**Transcription initiation factor TFIID subunit 7 (Taf7) in Mus musculus**

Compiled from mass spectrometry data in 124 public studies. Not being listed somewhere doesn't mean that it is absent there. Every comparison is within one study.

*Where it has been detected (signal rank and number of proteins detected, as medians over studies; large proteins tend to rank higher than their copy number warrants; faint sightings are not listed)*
• pluripotent stem cells; #1300 of 7000 (1 study)
• late 2-cell embryo; #1300 of 5200 (2 studies, 1100 to 1500)
• MII oocytes; #1300 of 5200 (2 studies, 1200 to 1500)
• late 1-cell embryo; #1400 of 5200 (2 studies, 1200 to 1600)
• embryonic stem cells; #1600 of 5000 (23 studies, middle half 1400 to 2100)
• CGR8 cells; #1900 of 6000 (1 study)
• spermatogonia; #2000 of 5900 (2 studies, 1100 to 2800)
• cytotoxic T cells; #2300 of 6800 (2 studies, 2000 to 2600)
• neural stem cells; #2200 of 6000 (2 studies, 1700 to 2800)
• gastruloids; #2100 of 5000 (1 study)
• oocytes; #1800 of 3600 (4 studies, 1200 to 2500)
• hepatoma cells; #3000 of 8600 (1 study)
• oocytes and preimplantation embryos; #1700 of 2600 (1 study)
• morula; #2200 of 4300 (2 studies)
• naive CD8+ T cells; #2200 of 4300 (1 study)
• Th2 cells; #2900 of 7200 (1 study)
• blastocyst; #2300 of 4400 (3 studies, 1800 to 2400)
• naive CD4+ T cells; #2300 of 4500 (1 study)
• 1-cell embryo; #1700 of 2500 (1 study)
• embryo; #2700 of 5400 (2 studies, 2000 to 3300)
• retina; #3300 of 7700 (1 study)
• mIMCD3 cells; #2800 of 5400 (1 study)
• peritoneal mast cells; #2600 of 4700 (1 study)
• mini-oocytes; #3000 of 6000 (1 study)
• spermatocytes; #3200 of 7000 (1 study)
• kidney glomerulus; #3600 of 8800 (1 study)
• full-grown oocytes; #2400 of 3800 (2 studies, 2300 to 2400)
• heart; #2900 of 5400 (2 studies, 2000 to 3700)
• peritoneal exudate cells; #2700 of 4700 (1 study)
• glomeruli; #3900 of 9700 (1 study)
• thymus; #3600 of 7900 (2 studies, 3200 to 4100)
• microglia; #3500 of 6700 (4 studies, 3100 to 5100)
• CD4+ T cells; #3700 of 7100 (5 studies, 2300 to 4300)
• B cells; #3600 of 6800 (2 studies, 3300 to 3900)
• blood progenitor cells; #4000 of 8300 (1 study)
• spleen B cells; #3400 of 5900 (2 studies, 3200 to 3500)
• ovary; #3900 of 7900 (1 study)
• CD8+ T cells; #3800 of 7000 (8 studies, middle half 3500 to 4300)
• posterior presomitic mesoderm; #4000 of 7800 (1 study)
• liver; #3700 of 6600 (7 studies, 2700 to 6900)
• testis; #4300 of 8400 (3 studies, 3600 to 5300)
• bone marrow inflammatory monocytes; #3800 of 6700 (1 study)
• spleen; #4300 of 8100 (4 studies, 1700 to 5200)
• T cells; #4100 of 7400 (1 study)
• head; #3600 of 5800 (1 study)
• skeletal muscle; #3900 of 6500 (3 studies, 2200 to 4400)
• cerebellum; #3600 of 5500 (1 study)
• NIH-3T3 cells; #4000 of 6800 (1 study)
• bone marrow-derived macrophages; #3800 of 6100 (1 study)
• glomerulus; #3900 of 6300 (3 studies, 3200 to 4700)
• intestine; #4400 of 7800 (2 studies, 3400 to 5400)
• activated B cells; #4400 of 7800 (2 studies, 4200 to 4500)
• round spermatids; #4200 of 7000 (1 study)
• embryo head; #4400 of 7400 (1 study)
• lymph node T cells; #4300 of 7000 (1 study)
• muscle stem cells; #4400 of 6900 (1 study)
• lung; #5000 of 8800 (4 studies, 1600 to 6200)
• kidney; #4600 of 7500 (2 studies, 4100 to 5200)
• colon epithelium (Mus musculus with Citrobacter rodentium); #4300 of 6300 (1 study)
• peritoneal macrophages; #4500 of 6800 (1 study)
• anterior presomitic mesoderm; #4700 of 7500 (1 study)
• spinal cord stem cell cultures; #4800 of 7700 (1 study)
• pancreatic cancer cells; #4600 of 7100 (1 study)
• cortical neurons; #4900 of 7700 (2 studies, 4000 to 5800)
• IMG microglial cells; #4900 of 7700 (2 studies, 4500 to 5400)
• colon epithelial cells; #4900 of 7300 (2 studies, 4600 to 5300)
• somites; #5000 of 7500 (1 study)
• podocytes; #5000 of 7400 (1 study)
• hepatocytes; #5100 of 7600 (3 studies, 2300 to 5300)
• spinal cord macrophages; #5600 of 8400 (1 study)

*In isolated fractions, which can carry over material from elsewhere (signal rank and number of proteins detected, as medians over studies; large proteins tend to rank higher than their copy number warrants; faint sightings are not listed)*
• embryonic stem cells, chromatin; #1300 of 6100 (2 studies, 1200 to 1500)
• embryonic stem cells, nucleus; #1600 of 6700 (1 study)
• stem cells, chromatin; #1400 of 4600 (1 study)
• pluripotent stem cells, chromatin; #1600 of 5600 (1 study)

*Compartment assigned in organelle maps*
• nucleus; liver

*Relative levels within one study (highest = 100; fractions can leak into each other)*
• microglia 100, cultured microglia 9, BV-2 cells 8

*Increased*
• primary B cells from mouse lymph nodes | activated vs naive | 2.1-fold (n=3)
• mouse embryonic stem cell-derived gastruloids | 48 h vs 0 h | 1.8-fold (n=3)
• intestinal epithelial cells isolated from the colon of mice | wild-type Citrobacter rodentium infection vs uninfected | 1.4-fold (n=2)
• kidney of C57BL/6J mice | 4 weeks vs 1 week of age | 1.6-fold (n=10)
• oocytes isolated from mouse ovaries | postnatal day 5 vs day 2 | 2.1-fold (n=6)
• RAW264.7-Dox-Cas9 mouse macrophage cells with Cas9 induced by doxycycline | Psmb7 knockout vs ROSA control knockout, untreated | 1.7-fold (n=3)
• RAW264.7-Dox-Cas9 mouse macrophage cells with Cas9 induced by doxycycline | Psmb7 knockout vs ROSA control knockout, both stimulated with LPS | 1.7-fold (n=3)

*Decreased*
• splenic CD23+ B cells from mice, purified and stimulated in vitro | TLR9 ligand added vs none, in Rock1 knockout B cells stimulated with anti-IgM and anti-CD40 | 1.3-fold (n=4)
• mouse E14Tg2a embryonic stem cells | epiblast-like stem cells (72 h) vs 2iL ground state | 1.5-fold (n=3)
• mouse EPP2 pancreatic cancer cells with doxycycline-induced Cas9 | Ctu1 knockout vs control, both with 50 nM rapamycin | 1.6-fold (n=5)
• mouse EPP2 pancreatic cancer cells with doxycycline-induced Cas9 | Elp3 knockout vs control, both with 50 nM rapamycin | 1.9-fold (n=5)
• primary hepatocytes isolated from liver of adult male C57BL/6NTac mice and 2D-cultured vs liver of adult male C57BL/6NTac mice | 24 h 2D culture of primary hepatocytes vs whole liver | 1.6-fold (n=8)
• right ventricle of mice | Pkp2 conditional knockout vs control | 1.5-fold (n=5)

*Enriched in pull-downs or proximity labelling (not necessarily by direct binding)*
• streptavidin pull-downs of nuclear lysates from mouse embryonic stem cells expressing BASU-tagged constructs | TAF3 reader-BASU pull-down vs nuclear BASU alone | quantified only in TAF3 reader (n=4)
• anti-mAID pull-downs from nuclear extracts of mouse embryonic stem cells with endogenous BRD2-mAID-V5 | BRD2 (anti-mAID) pull-down vs IgG control | quantified only in BRD2 pull-down (n=3)

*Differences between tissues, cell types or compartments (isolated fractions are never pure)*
• FACS-sorted cells from mouse embryonic stem cell-derived gastruloids | BFP-positive vs reporter-negative cells | 1.8-fold higher (n=3)
• mouse neural stem cells | nucleus vs cytosol | 1.9-fold higher (n=4)

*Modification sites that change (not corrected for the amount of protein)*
• S171 phosphorylation (Q9R1C0): mouse embryonic stem cells grown in SILAC medium | etoposide (0.5 µM, 4 h) vs untreated | 1.9-fold higher (n=2)
• S256 phosphorylation (Q9R1C0): mouse 3T3-L1 adipocytes differentiated in culture | chronic insulin vs untreated, both insulin-stimulated | 1.8-fold higher (n=4)
• S256 phosphorylation (Q9R1C0): mouse Ba/F3 pro-B cells expressing JAK2 | JAK2 V617F vs wild-type JAK2, both untreated | 3-fold higher (n=4)
• S256 phosphorylation (Q9R1C0): mouse Ba/F3 pro-B cells expressing JAK2 | EPO vs untreated, wild-type JAK2 | 1.9-fold higher (n=4)